**UBR4 – Ubiquitin protein ligase E3 component n-recognin 4 in Gallus gallus**

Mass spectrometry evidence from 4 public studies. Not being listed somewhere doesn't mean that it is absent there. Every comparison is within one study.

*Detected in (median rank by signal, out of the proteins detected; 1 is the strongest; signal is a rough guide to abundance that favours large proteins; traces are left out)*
- DT40 cells	no. 460 of 4100 (1 study)
- brain	no. 1300 of 6300 (1 study)
- embryonic fibroblasts	no. 1000 of 2300 (1 study)
- liver	no. 2600 of 5300 (1 study)

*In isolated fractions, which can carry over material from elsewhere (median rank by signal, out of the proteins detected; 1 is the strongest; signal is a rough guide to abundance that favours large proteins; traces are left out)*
- DT40 cells, chromatin	no. 1200 of 4200 (1 study)